# Mus musculus Umod Uromodulin [Q91X17]

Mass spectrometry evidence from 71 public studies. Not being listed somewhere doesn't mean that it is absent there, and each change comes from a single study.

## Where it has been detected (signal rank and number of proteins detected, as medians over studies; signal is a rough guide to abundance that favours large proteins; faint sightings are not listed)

* urine | #8 of 420 (9 studies, middle half 7 to 11)
* urinary catheter (Mus musculus with Enterococcus faecalis) | #18 of 140 (1 study)
* kidney | #700 of 4600 (29 studies, middle half 420 to 870)
* blood plasma | #300 of 760 (11 studies, middle half 270 to 340)
* blood serum | #320 of 840 (3 studies, 230 to 350)
* ascites | #550 of 1500 (2 studies, 430 to 670)
* glomerulus | #1100 of 4200 (5 studies, 320 to 2900)
* kidney (Mus musculus with Mouse kidney parvovirus) | #840 of 2100 (1 study)
* abscess interface (Mus musculus with Staphylococcus aureus) | #900 of 2200 (1 study)
* kidney cortex | #950 of 1700 (2 studies, 900 to 1000)
* kidney tubules | #2200 of 6100 (2 studies, 1500 to 2900)
* saliva | #1700 of 2700 (1 study)
* kidney glomerulus | #3200 of 8800 (1 study)
* glomeruli | #4900 of 9700 (1 study)

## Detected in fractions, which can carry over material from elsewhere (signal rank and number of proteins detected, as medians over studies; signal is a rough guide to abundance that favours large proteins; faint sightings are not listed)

* kidney, extracted fraction | #200 of 2300 (1 study)
* kidney, integral membranes | #260 of 1700 (1 study)
* blood serum, glycoprotein enrichment | #170 of 600 (1 study)
* kidney tubular epithelial cells, mitochondria | #350 of 1400 (1 study)
* kidney, nuclear extract | #2000 of 7200 (1 study)

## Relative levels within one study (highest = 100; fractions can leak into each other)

* kidney 100, brain 7, liver 7
* kidney 100
* kidney 100, liver 18, brain 11

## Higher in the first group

* blood serum of adult male C57BL/6JCrl mice; adenine-induced chronic kidney disease vs control diet, both vehicle-treated: 2.8-fold (n=5)
* kidney of adult mice; unilateral ureteral obstruction vs sham operation: 26-fold (n=5)
* kidney of C57BL/6J mice; 4 weeks vs 1 week of age: 3.9-fold (n=10)
* kidney of mice with hepatocyte-specific Uox deletion and control mice; liver-specific Uox knockout vs control: 9.5-fold (n=6)

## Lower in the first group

* blood plasma of haptoglobin-knockout mice; 5 days after Trypanosoma brucei brucei infection vs before infection, in haptoglobin-knockout mice: 2.7-fold (n=4)
* blood plasma of C57BL/6 (Black) mice; 12 days after Trypanosoma brucei brucei infection vs before infection, in control Black mice: 6.6-fold (n=3)
* blood plasma of haptoglobin-knockout mice; 12 days after Trypanosoma brucei brucei infection vs before infection, in haptoglobin-knockout mice: 1.7-fold (n=3)
* kidney lysosomal fractions of mice; AEP knockout vs wild type: 2-fold (n=3)
* 24 h urine collections from adult LRP2(fl/fl);apoE-Cre mice; proximal tubule megalin deletion vs Cre-negative control, before cardiac arrest and CPR: 3.9-fold (n=2)
* urine of mice; 2 weeks of hormone pellet vs before treatment: 2-fold (n=8)

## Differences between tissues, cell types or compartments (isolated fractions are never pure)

* Mus musculus; kidney vs brain: 13-fold higher (n=2)
* Mus musculus; kidney vs brain: 8.8-fold higher (n=2)
* Mus musculus nuclear extract; kidney vs liver, ZT4: quantified only in Kidney ZT4 (n=3)
* Mus musculus nuclear extract; kidney vs liver, ZT7: quantified only in Kidney ZT7 (n=3)
* Mus musculus nuclear extract; kidney vs liver, ZT10: quantified only in Kidney ZT10 (n=3)
* Mus musculus; liver vs brain: 1.6-fold higher (n=2)
* Mus musculus; lung vs kidney: quantified only in kidney (n=3)